Pseudomonas aeruginosa ycbL (Uncharacterized protein) [A0A0H2Z7G0]

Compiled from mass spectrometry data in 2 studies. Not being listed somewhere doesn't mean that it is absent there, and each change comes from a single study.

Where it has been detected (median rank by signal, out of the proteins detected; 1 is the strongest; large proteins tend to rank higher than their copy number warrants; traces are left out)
pellicle biofilm | #650 of 1800 (1 study)
cultured cells | #1500 of 3300 (2 studies, 880 to 2100)

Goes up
Pseudomonas aeruginosa UCBPP-PA14 cells in MOPS minimal medium | nutrient-replete growth vs 48 h nitrogen starvation | 1.6x (n=4)